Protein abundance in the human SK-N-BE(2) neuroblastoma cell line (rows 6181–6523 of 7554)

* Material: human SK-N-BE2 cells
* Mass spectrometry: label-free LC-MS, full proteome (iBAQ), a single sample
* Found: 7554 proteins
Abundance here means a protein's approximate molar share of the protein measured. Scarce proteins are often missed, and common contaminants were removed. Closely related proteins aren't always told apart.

rank	gene	protein id	description	abundance (ppm)
6181	GRIK2	Q13002	Glutamate receptor ionotropic, kainate 2	2.7
6182	FCSK	Q8N0W3	L-fucose kinase	2.7
6183	ATG13	O75143	Autophagy-related protein 13	2.7
6184	EPB41L2	O43491	Band 4.1-like protein 2	2.7
6185	SNX13	Q9Y5W8	Sorting nexin-13	2.7
6186	FPGS	Q05932	Folylpolyglutamate synthase, mitochondrial	2.7
6187	ZNF746	Q6NUN9	Zinc finger protein 746	2.7
6188	ACD	Q96AP0	Adrenocortical dysplasia protein homolog	2.6
6189	THSD7B	Q9C0I4	Thrombospondin type-1 domain-containing protein 7B	2.6
6190	EVPL	Q92817	Envoplakin	2.6
6191	GLT8D1	Q68CQ7	Glycosyltransferase 8 domain-containing protein 1	2.6
6192	NOCT	Q9UK39	Nocturnin	2.6
6193	CGREF1	Q99674	Cell growth regulator with EF hand domain protein 1	2.6
6194	MCC	P23508	Colorectal mutant cancer protein	2.6
6195	DIXDC1	Q155Q3	Dixin	2.6
6196	IMPA2	O14732	Inositol monophosphatase 2	2.6
6197	ANGEL1	Q9UNK9	Protein angel homolog 1	2.6
6198	SPG11	Q96JI7	Spatacsin	2.6
6199	FUT8	Q9BYC5	Alpha-(1,6)-fucosyltransferase	2.6
6200	GANC	Q8TET4	Neutral alpha-glucosidase C	2.6
6201	SYNM	O15061	Synemin	2.6
6202	PEAR1	Q5VY43	Platelet endothelial aggregation receptor 1	2.6
6203	PI4KA	P42356	Phosphatidylinositol 4-kinase alpha	2.6
6204	SHCBP1	Q8NEM2	SHC SH2 domain-binding protein 1	2.6
6205	EPHB4	P54760	Ephrin type-B receptor 4	2.6
6206	ZCCHC17	Q9NP64	Zinc finger CCHC domain-containing protein 17	2.6
6207	HLA-DRA	P01903	HLA class II histocompatibility antigen, DR alpha chain	2.6
6208	STAG1	Q8WVM7	Cohesin subunit SA-1	2.6
6209	PNMA1	Q8ND90	Paraneoplastic antigen Ma1	2.6
6210	NSA2	O95478	Ribosome biogenesis protein NSA2 homolog	2.6
6211	FRA10AC1	Q70Z53	Protein FRA10AC1	2.6
6212	ZBTB5	O15062	Zinc finger and BTB domain-containing protein 5	2.6
6213	ERBB4	Q15303	Receptor tyrosine-protein kinase erbB-4	2.6
6214	ZDHHC3	F8W6M3	Palmitoyltransferase	2.6
6215	RNF149	Q8NC42	E3 ubiquitin-protein ligase RNF149	2.6
6216	ALG12	Q9BV10	Dol-P-Man:Man(7)GlcNAc(2)-PP-Dol alpha-1,6-mannosyltransferase	2.6
6217	DNAJC17	Q9NVM6	DnaJ homolog subfamily C member 17	2.6
6218	FOXJ2	Q9P0K8	Forkhead box protein J2	2.6
6219	RIOK3	O14730	Serine/threonine-protein kinase RIO3	2.6
6220	PRR12	Q9ULL5	Proline-rich protein 12	2.6
6221	CBX6	O95503	Chromobox protein homolog 6	2.6
6222	ARHGAP15	Q53QZ3	Rho GTPase-activating protein 15	2.6
6223	UXS1	Q8NBZ7	UDP-glucuronic acid decarboxylase 1	2.6
6224	DGAT1	O75907	Diacylglycerol O-acyltransferase 1	2.6
6225	ILRUN	Q9H6K1	Protein ILRUN	2.6
6226	SH3PXD2A	Q5TCZ1	SH3 and PX domain-containing protein 2A	2.6
6227	PSRC1	Q6PGN9	Proline/serine-rich coiled-coil protein 1	2.5
6228	RASSF2	P50749	Ras association domain-containing protein 2	2.5
6229	AP4E1	Q9UPM8	AP-4 complex subunit epsilon-1	2.5
6230	APOBR	Q0VD83	Apolipoprotein B receptor	2.5
6231	GFOD1	Q9NXC2	Glucose-fructose oxidoreductase domain-containing protein 1	2.5
6232	JMJD1C	Q15652	Probable JmjC domain-containing histone demethylation protein 2C	2.5
6233	TAMALIN	Q7Z6J2	Protein TAMALIN	2.5
6234	SFR1	Q86XK3	Swi5-dependent recombination DNA repair protein 1 homolog	2.5
6235	KDM4A	O75164	Lysine-specific demethylase 4A	2.5
6236	OBSL1	O75147	Obscurin-like protein 1	2.5
6237	SLC20A2	Q08357	Sodium-dependent phosphate transporter 2	2.5
6238	LZTR1	Q8N653	Leucine-zipper-like transcriptional regulator 1	2.5
6239	SIPA1L1	O43166	Signal-induced proliferation-associated 1-like protein 1	2.5
6240	ADCK5	Q3MIX3	Uncharacterized aarF domain-containing protein kinase 5	2.5
6241	TAF2	Q6P1X5	Transcription initiation factor TFIID subunit 2	2.5
6242	HLCS	P50747	Biotin--protein ligase	2.5
6243	GPAM	Q9HCL2	Glycerol-3-phosphate acyltransferase 1, mitochondrial	2.5
6244	CELSR2	Q9HCU4	Cadherin EGF LAG seven-pass G-type receptor 2	2.5
6245	USP20	Q9Y2K6	Ubiquitin carboxyl-terminal hydrolase 20	2.5
6246	EXOSC7	Q15024	Exosome complex component RRP42	2.5
6247	KLHDC3	Q9BQ90	Kelch domain-containing protein 3	2.5
6248	CABIN1	Q9Y6J0	Calcineurin-binding protein cabin-1	2.5
6249	MRNIP	Q6NTE8	MRN complex-interacting protein	2.5
6250	CHPF	Q8IZ52	Chondroitin sulfate synthase 2	2.5
6251	RRAS	P10301	Ras-related protein R-Ras	2.5
6252	ARMC5	Q96C12	Armadillo repeat-containing protein 5	2.5
6253	STRADA	Q7RTN6	STE20-related kinase adapter protein alpha	2.5
6254	CEP20	Q96NB1	Centrosomal protein 20	2.5
6255	FBH1	Q8NFZ0	F-box DNA helicase 1	2.5
6256	DHRS11	Q6UWP2	Dehydrogenase/reductase SDR family member 11	2.5
6257	SPPL2B	Q8TCT7	Signal peptide peptidase-like 2B	2.5
6258	POLK	Q9UBT6	DNA polymerase kappa	2.5
6259	FBLN1	P23142	Fibulin-1	2.5
6260	ATP11B	Q9Y2G3	Phospholipid-transporting ATPase IF	2.5
6261	BRD9	Q9H8M2	Bromodomain-containing protein 9	2.5
6262	RBKS	Q9H477	Ribokinase	2.5
6263	KIF1B	O60333	Kinesin-like protein KIF1B	2.5
6264	PHF12	Q96QT6	PHD finger protein 12	2.5
6265	RANBP17	Q9H2T7	Ran-binding protein 17	2.5
6266	PAG1	Q9NWQ8	Phosphoprotein associated with glycosphingolipid-enriched microdomains 1	2.5
6267	ENPP4	Q9Y6X5	Bis(5'-adenosyl)-triphosphatase ENPP4	2.4
6268	SYNPO	Q8N3V7	Synaptopodin	2.4
6269	WDR62	O43379	WD repeat-containing protein 62	2.4
6270	ABHD5	Q8WTS1	1-acylglycerol-3-phosphate O-acyltransferase ABHD5	2.4
6271	NPDC1	Q9NQX5	Neural proliferation differentiation and control protein 1	2.4
6272	SENP5	Q96HI0	Sentrin-specific protease 5	2.4
6273	DPY19L1	Q2PZI1	Protein C-mannosyl-transferase DPY19L1	2.4
6274	RGS12	O14924	Regulator of G-protein signaling 12	2.4
6275	SETD5	Q9C0A6	Histone-lysine N-methyltransferase SETD5	2.4
6276	BTN3A3	O00478	Butyrophilin subfamily 3 member A3	2.4
6277	WDFY3	Q8IZQ1	WD repeat and FYVE domain-containing protein 3	2.4
6278	EXTL3	O43909	Exostosin-like 3	2.4
6279	LAMP5	Q9UJQ1	Lysosome-associated membrane glycoprotein 5	2.4
6280	XPA	P23025	DNA repair protein complementing XP-A cells	2.4
6281	PHC1	P78364	Polyhomeotic-like protein 1	2.4
6282	KIF3C	O14782	Kinesin-like protein KIF3C	2.4
6283	NF2	P35240	Merlin	2.4
6284	PPFIBP1	Q86W92	Liprin-beta-1	2.4
6285	SLC25A24	Q6NUK1	Mitochondrial adenyl nucleotide antiporter SLC25A24	2.4
6286	GOLGA8R/GOLGA8Q/GOLGA8N/…	I6L899	Golgin subfamily A member 8R	2.4
6287	BCOR	Q6W2J9	BCL-6 corepressor	2.4
6288	PROS1	P07225	Vitamin K-dependent protein S	2.4
6289	TXNRD3	Q86VQ6	Thioredoxin reductase 3	2.4
6290	SIN3B	O75182	Paired amphipathic helix protein Sin3b	2.4
6291	ATP5IF1	Q9UII2	ATPase inhibitor, mitochondrial	2.4
6292	ERF	P50548	ETS domain-containing transcription factor ERF	2.4
6293	KSR1	Q8IVT5	Kinase suppressor of Ras 1	2.4
6294	ECT2	Q9H8V3	Protein ECT2	2.4
6295	RALGDS	Q12967	Ral guanine nucleotide dissociation stimulator	2.4
6296	TMEM131	Q92545	Transmembrane protein 131	2.4
6297	DCAF6	Q58WW2	DDB1- and CUL4-associated factor 6	2.4
6298	GABRB3	P28472	Gamma-aminobutyric acid receptor subunit beta-3	2.4
6299	TCEAL3/TCEAL5/TCEAL6	Q969E4	Transcription elongation factor A protein-like 3	2.4
6300	WRN	Q14191	Bifunctional 3'-5' exonuclease/ATP-dependent helicase WRN	2.4
6301	KIRREL1	Q96J84	Kin of IRRE-like protein 1	2.4
6302	GBP1	P32455	Guanylate-binding protein 1	2.4
6303	DTX3L	Q8TDB6	E3 ubiquitin-protein ligase DTX3L	2.4
6304	SYK	P43405	Tyrosine-protein kinase SYK	2.4
6305	EIF4G3	B1AN89		2.4
6306	IFT20	Q8IY31	Intraflagellar transport protein 20 homolog	2.4
6307	CBFA2T2	O43439	Protein CBFA2T2	2.4
6308	SLC25A17	O43808	Peroxisomal membrane protein PMP34	2.4
6309	CNNM4	Q6P4Q7	Metal transporter CNNM4	2.4
6310	POLR3G	O15318	DNA-directed RNA polymerase III subunit RPC7	2.4
6311	RPAP2	Q8IXW5	Putative RNA polymerase II subunit B1 CTD phosphatase RPAP2	2.4
6312	NFKBIE	O00221	NF-kappa-B inhibitor epsilon	2.4
6313	HDAC9	Q9UKV0	Histone deacetylase 9	2.4
6314	TNRC6A	Q8NDV7	Trinucleotide repeat-containing gene 6A protein	2.4
6315	RIN1	Q13671	Ras and Rab interactor 1	2.4
6316	TAL1	P17542	T-cell acute lymphocytic leukemia protein 1	2.4
6317	PHKA2	P46019	Phosphorylase b kinase regulatory subunit alpha, liver isoform	2.4
6318	BRIP1	Q9BX63	Fanconi anemia group J protein	2.4
6319	CHSY1	Q86X52	Chondroitin sulfate synthase 1	2.4
6320	TNFAIP2	Q03169	Tumor necrosis factor alpha-induced protein 2	2.3
6321	BNIP2	H7C096	BCL2 interacting protein 2	2.3
6322	TIMM21	Q9BVV7	Mitochondrial import inner membrane translocase subunit Tim21	2.3
6323	DOCK5	Q9H7D0	Dedicator of cytokinesis protein 5	2.3
6324	GALNS	P34059	N-acetylgalactosamine-6-sulfatase	2.3
6325	RBL2	Q08999	Retinoblastoma-like protein 2	2.3
6326	MYSM1	Q5VVJ2	Deubiquitinase MYSM1	2.3
6327	NDEL1	Q9GZM8	Nuclear distribution protein nudE-like 1	2.3
6328	MFSD14B	Q5SR56	Hippocampus abundant transcript-like protein 1	2.3
6329	SETX	Q7Z333	Probable helicase senataxin	2.3
6330	PEX6	Q13608	Peroxisomal ATPase PEX6	2.3
6331	FIGNL1	Q6PIW4	Fidgetin-like protein 1	2.3
6332	VPS41	P49754	Vacuolar protein sorting-associated protein 41 homolog	2.3
6333	LAT2	Q9GZY6	Linker for activation of T-cells family member 2	2.3
6334	TRAF5	O00463	TNF receptor-associated factor 5	2.3
6335	BAZ2B	Q9UIF8	Bromodomain adjacent to zinc finger domain protein 2B	2.3
6336	PLXND1	Q9Y4D7	Plexin-D1	2.3
6337	LAGE3	Q14657	EKC/KEOPS complex subunit LAGE3	2.3
6338	CUL9	Q8IWT3	Cullin-9	2.3
6339	IFT140	Q96RY7	Intraflagellar transport protein 140 homolog	2.3
6340	PTPRA	P18433	Receptor-type tyrosine-protein phosphatase alpha	2.3
6341	NUDT12	Q9BQG2	NAD-capped RNA hydrolase NUDT12	2.3
6342	MBIP	Q9NS73	MAP3K12-binding inhibitory protein 1	2.3
6343	ZRANB3	Q5FWF4	DNA annealing helicase and endonuclease ZRANB3	2.3
6344	AP1S2	P56377	AP-1 complex subunit sigma-2	2.3
6345	ASAP2	O43150	Arf-GAP with SH3 domain, ANK repeat and PH domain-containing protein 2	2.3
6346	CYP2J2	P51589	Cytochrome P450 2J2	2.2
6347	GLCE	O94923	D-glucuronyl C5-epimerase	2.2
6348	AP5S1	Q9NUS5	AP-5 complex subunit sigma-1	2.2
6349	KBTBD7	Q8WVZ9	Kelch repeat and BTB domain-containing protein 7	2.2
6350	CWC25	Q9NXE8	Pre-mRNA-splicing factor CWC25 homolog	2.2
6351	ZCCHC4	Q9H5U6	rRNA N(6)-adenosine-methyltransferase ZCCHC4	2.2
6352	ZZZ3	Q8IYH5	ZZ-type zinc finger-containing protein 3	2.2
6353	PRPF40B	Q6NWY9	Pre-mRNA-processing factor 40 homolog B	2.2
6354	POC5	Q8NA72	Centrosomal protein POC5	2.2
6355	PJA1	Q8NG27	E3 ubiquitin-protein ligase Praja-1	2.2
6356	TRAPPC14	Q8WVR3	Trafficking protein particle complex subunit 14	2.2
6357	PCDH7	O60245	Protocadherin-7	2.2
6358	CHGB	P05060	Secretogranin-1	2.2
6359	CEP112	Q8N8E3	Centrosomal protein of 112 kDa	2.2
6360	MYBPH	Q13203	Myosin-binding protein H	2.2
6361	DNAAF2	Q9NVR5	Protein kintoun	2.2
6362	LILRB1	Q8NHL6	Leukocyte immunoglobulin-like receptor subfamily B member 1	2.2
6363	MPDZ	O75970	Multiple PDZ domain protein	2.2
6364	COMMD3	Q9UBI1	COMM domain-containing protein 3	2.2
6365	GIGYF1	O75420	GRB10-interacting GYF protein 1	2.2
6366	TNK1	Q13470	Non-receptor tyrosine-protein kinase TNK1	2.2
6367	THBS3	P49746	Thrombospondin-3	2.2
6368	CD300A	Q9UGN4	CMRF35-like molecule 8	2.2
6369	MAP3K4	Q9Y6R4	Mitogen-activated protein kinase kinase kinase 4	2.2
6370	MCUR1	Q96AQ8	Mitochondrial calcium uniporter regulator 1	2.2
6371	KAT2A	Q92830	Histone acetyltransferase KAT2A	2.2
6372	BUB1	O43683	Mitotic checkpoint serine/threonine-protein kinase BUB1	2.2
6373	USP34	Q70CQ2	Ubiquitin carboxyl-terminal hydrolase 34	2.2
6374	KCNA3/KCNA1/KCNA2	P22001	Potassium voltage-gated channel subfamily A member 3	2.2
6375	RP9	Q8TA86	Retinitis pigmentosa 9 protein	2.2
6376	SPEN	Q96T58	Msx2-interacting protein	2.2
6377	PUS7L	Q9H0K6	Pseudouridylate synthase PUS7L	2.2
6378	SASS6	Q6UVJ0	Spindle assembly abnormal protein 6 homolog	2.2
6379	FAM193A	P78312	Protein FAM193A	2.2
6380	EME1	Q96AY2	Structure-specific endonuclease subunit EME1	2.2
6381	SIPA1L3	O60292	Signal-induced proliferation-associated 1-like protein 3	2.2
6382	ARMCX1	Q9P291	Armadillo repeat-containing X-linked protein 1	2.2
6383	SLC25A30	Q5SVS4	Kidney mitochondrial carrier protein 1	2.2
6384	MIB1	Q86YT6	E3 ubiquitin-protein ligase MIB1	2.2
6385	EPHA7/EPHA6	Q15375	Ephrin type-A receptor 7	2.2
6386	ZNF771	Q7L3S4	Zinc finger protein 771	2.2
6387	C7orf25	Q9BPX7	UPF0415 protein C7orf25	2.2
6388	FCF1	Q9Y324	rRNA-processing protein FCF1 homolog	2.2
6389	NYNRIN	Q9P2P1	Protein NYNRIN	2.2
6390	PPP1R13L	Q8WUF5	RelA-associated inhibitor	2.2
6391	DGKA	P23743	Diacylglycerol kinase alpha	2.2
6392	UBE3B	Q7Z3V4	Ubiquitin-protein ligase E3B	2.2
6393	MAP6	Q96JE9	Microtubule-associated protein 6	2.2
6394	ANTXR2	P58335	Anthrax toxin receptor 2	2.1
6395	ARL4C	P56559	ADP-ribosylation factor-like protein 4C	2.1
6396	ALG10/ALG10B	Q5BKT4	Dol-P-Glc:Glc(2)Man(9)GlcNAc(2)-PP-Dol alpha-1,2-glucosyltransferase	2.1
6397	LAMA5	O15230	Laminin subunit alpha-5	2.1
6398	ZDHHC20	Q5W0Z9	Palmitoyltransferase ZDHHC20	2.1
6399	CLSTN1	O94985	Calsyntenin-1	2.1
6400	AP4S1	Q9Y587	AP-4 complex subunit sigma-1	2.1
6401	SCAPER	Q9BY12	S phase cyclin A-associated protein in the endoplasmic reticulum	2.1
6402	SHTN1	A0MZ66	Shootin-1	2.1
6403	RCE1	Q9Y256	CAAX prenyl protease 2	2.1
6404	APOE	P02649	Apolipoprotein E	2.1
6405	FANCE	Q9HB96	Fanconi anemia group E protein	2.1
6406	ALS2	Q96Q42	Alsin	2.1
6407	BACH1	O14867	Transcription regulator protein BACH1	2.1
6408	PANK1	Q8TE04	Pantothenate kinase 1	2.1
6409	DCUN1D4	Q92564	DCN1-like protein 4	2.1
6410	GAS2L1	Q99501	GAS2-like protein 1	2.1
6411	CLK2	P49760	Dual specificity protein kinase CLK2	2.1
6412	IFT56	A0AVF1	Intraflagellar transport protein 56	2.1
6413	MAK16	Q9BXY0	Protein MAK16 homolog	2.1
6414	LRRC4B	Q9NT99	Leucine-rich repeat-containing protein 4B	2.1
6415	TRIOBP	Q9H2D6	TRIO and F-actin-binding protein	2.1
6416	GIMAP6	Q6P9H5	GTPase IMAP family member 6	2.1
6417	SNRNP48	Q6IEG0	U11/U12 small nuclear ribonucleoprotein 48 kDa protein	2.1
6418	IRF6	O14896	Interferon regulatory factor 6	2.1
6419	PNPLA2	Q96AD5	Patatin-like phospholipase domain-containing protein 2	2.1
6420	FEM1B	Q9UK73	Protein fem-1 homolog B	2.1
6421	MAN2A1	Q16706	Alpha-mannosidase 2	2.1
6422	NSD2	O96028	Histone-lysine N-methyltransferase NSD2	2.1
6423	OPLAH	O14841	5-oxoprolinase	2.1
6424	LIG4	P49917	DNA ligase 4	2.1
6425	MAPK8IP1	Q9UQF2	C-Jun-amino-terminal kinase-interacting protein 1	2.1
6426	GEN1	Q17RS7	Flap endonuclease GEN homolog 1	2.1
6427	MYOF	Q9NZM1	Myoferlin	2.1
6428	ACSS1	Q9NUB1	Acetyl-coenzyme A synthetase 2-like, mitochondrial	2.1
6429	SEZ6L	Q9BYH1	Seizure 6-like protein	2.1
6430	RNF5	Q99942	E3 ubiquitin-protein ligase RNF5	2.1
6431	SORBS1	Q9BX66	Sorbin and SH3 domain-containing protein 1	2.1
6432	FLT1	P17948	Vascular endothelial growth factor receptor 1	2.1
6433	CENPO	Q9BU64	Centromere protein O	2.1
6434	STARD13	Q9Y3M8	StAR-related lipid transfer protein 13	2.1
6435	ESCO2	Q56NI9	N-acetyltransferase ESCO2	2.1
6436	ADAM11	O75078	Disintegrin and metalloproteinase domain-containing protein 11	2.1
6437	ETAA1	Q9NY74	Ewing's tumor-associated antigen 1	2.1
6438	PAAT	Q9H8K7	ATPase PAAT	2
6439	RPP21	Q9H633	Ribonuclease P protein subunit p21	2
6440	RNASEL	Q05823	2-5A-dependent ribonuclease	2
6441	IFRD2	Q12894	Interferon-related developmental regulator 2	2
6442	FAM32A	Q9Y421	Protein FAM32A	2
6443	RGS3	P49796	Regulator of G-protein signaling 3	2
6444	TEX2	Q8IWB9	Testis-expressed protein 2	2
6445	ATP2B2	Q01814	Plasma membrane calcium-transporting ATPase 2	2
6446	UTP14A	Q9BVJ6	U3 small nucleolar RNA-associated protein 14 homolog A	2
6447	MAPKBP1	O60336	Mitogen-activated protein kinase-binding protein 1	2
6448	ADAMTS19	Q8TE59	A disintegrin and metalloproteinase with thrombospondin motifs 19	2
6449	FOXP4	Q8IVH2	Forkhead box protein P4	2
6450	TMEM87A	Q8NBN3	Transmembrane protein 87A	2
6451	ALKBH1	Q13686	Nucleic acid dioxygenase ALKBH1	2
6452	ZHX3	Q9H4I2	Zinc fingers and homeoboxes protein 3	2
6453	REXO1	Q8N1G1	RNA exonuclease 1 homolog	2
6454	EZH2	Q15910	Histone-lysine N-methyltransferase EZH2	2
6455	ZFPM1	Q8IX07	Zinc finger protein ZFPM1	2
6456	GAS2L3	Q86XJ1	GAS2-like protein 3	2
6457	SIK2	Q9H0K1	Serine/threonine-protein kinase SIK2	2
6458	CCND3	P30281	G1/S-specific cyclin-D3	2
6459	BTBD10	Q9BSF8	BTB/POZ domain-containing protein 10	2
6460	SIAE	Q9HAT2	Sialate O-acetylesterase	2
6461	LRRC8C	Q8TDW0	Volume-regulated anion channel subunit LRRC8C	2
6462	RTEL1	Q9NZ71	Regulator of telomere elongation helicase 1	2
6463	COP1	Q8NHY2	E3 ubiquitin-protein ligase COP1	2
6464	TPST2	O60704	Protein-tyrosine sulfotransferase 2	2
6465	TEPSIN	Q96N21	AP-4 complex accessory subunit Tepsin	2
6466	MELTF	P08582	Melanotransferrin	2
6467	MTRF1	O75570	Peptide chain release factor 1, mitochondrial	2
6468	TASP1	Q9H6P5	Threonine aspartase 1	2
6469	APC	P25054	Adenomatous polyposis coli protein	2
6470	DNMBP	Q6XZF7	Dynamin-binding protein	2
6471	ZNF384	Q8TF68	Zinc finger protein 384	2
6472	CPQ	Q9Y646	Carboxypeptidase Q	2
6473	ITPRID2	P28290	Protein ITPRID2	2
6474	ARID4A	P29374	AT-rich interactive domain-containing protein 4A	2
6475	TBC1D4	O60343	TBC1 domain family member 4	2
6476	RBL1	P28749	Retinoblastoma-like protein 1	2
6477	CHD9	Q3L8U1	Chromodomain-helicase-DNA-binding protein 9	2
6478	SETD2	Q9BYW2	Histone-lysine N-methyltransferase SETD2	2
6479	ZBTB9	Q96C00	Zinc finger and BTB domain-containing protein 9	2
6480	TBC1D1	Q86TI0	TBC1 domain family member 1	2
6481	SLC9A1	P19634	Sodium/hydrogen exchanger 1	2
6482	NISCH	Q9Y2I1	Nischarin	2
6483	MAP4K1	Q92918	Mitogen-activated protein kinase kinase kinase kinase 1	2
6484	F11R	Q9Y624	Junctional adhesion molecule A	2
6485	TSC22D1	Q15714	TSC22 domain family protein 1	1.9
6486	NRXN1	Q9ULB1	Neurexin-1	1.9
6487	CCDC127	Q96BQ5	Coiled-coil domain-containing protein 127	1.9
6488	STX8	Q9UNK0	Syntaxin-8	1.9
6489	FCGR1A/FCGR1BP	P12314	High affinity immunoglobulin gamma Fc receptor I	1.9
6490	SLU7	O95391	Pre-mRNA-splicing factor SLU7	1.9
6491	DEF6	Q9H4E7	Differentially expressed in FDCP 6 homolog	1.9
6492	CEP162	Q5TB80	Centrosomal protein of 162 kDa	1.9
6493	RPF1	Q9H9Y2	Ribosome production factor 1	1.9
6494	CHST11	Q9NPF2	Carbohydrate sulfotransferase 11	1.9
6495	FAM76A	Q8TAV0	Protein FAM76A	1.9
6496	PPP1R16A	Q96I34	Protein phosphatase 1 regulatory subunit 16A	1.9
6497	PITPNM1	O00562	Membrane-associated phosphatidylinositol transfer protein 1	1.9
6498	NCOA3	Q9Y6Q9	Nuclear receptor coactivator 3	1.9
6499	LIMK1	P53667	LIM domain kinase 1	1.9
6500	MOCS3	O95396	Adenylyltransferase and sulfurtransferase MOCS3	1.9
6501	RAB28	P51157	Ras-related protein Rab-28	1.9
6502	CLEC16A	Q2KHT3	Protein CLEC16A	1.9
6503	SPRED1	Q7Z699	Sprouty-related, EVH1 domain-containing protein 1	1.9
6504	DENND4B	O75064	DENN domain-containing protein 4B	1.9
6505	GARRE1	O15063	Granule associated Rac and RHOG effector protein 1	1.9
6506	AEBP2	Q6ZN18	Zinc finger protein AEBP2	1.9
6507	ZFYVE21	Q9BQ24	Zinc finger FYVE domain-containing protein 21	1.9
6508	MTX3	Q5HYI7	Metaxin-3	1.9
6509	FANCG	O15287	Fanconi anemia group G protein	1.9
6510	NEURL4	Q96JN8	Neuralized-like protein 4	1.9
6511	SESN3	P58005	Sestrin-3	1.9
6512	ZFYVE26	Q68DK2	Zinc finger FYVE domain-containing protein 26	1.9
6513	TRMU	O75648	Mitochondrial tRNA-specific 2-thiouridylase 1	1.9
6514	PDIA2	Q13087	Protein disulfide-isomerase A2	1.9
6515	NOC4L	Q9BVI4	Nucleolar complex protein 4 homolog	1.9
6516	CALCOCO1	Q9P1Z2	Calcium-binding and coiled-coil domain-containing protein 1	1.9
6517	FKRP	Q9H9S5	Ribitol 5-phosphate transferase FKRP	1.9
6518	MOSPD3	O75425	Motile sperm domain-containing protein 3	1.9
6519	ARHGEF17	Q96PE2	Rho guanine nucleotide exchange factor 17	1.9
6520	PRR14	Q9BWN1	Proline-rich protein 14	1.9
6521	RAPGEF5	Q92565	Rap guanine nucleotide exchange factor 5	1.9
6522	TMCC1	O94876	Transmembrane and coiled-coil domains protein 1	1.8
6523	EXOC6B	Q9Y2D4	Exocyst complex component 6B	1.8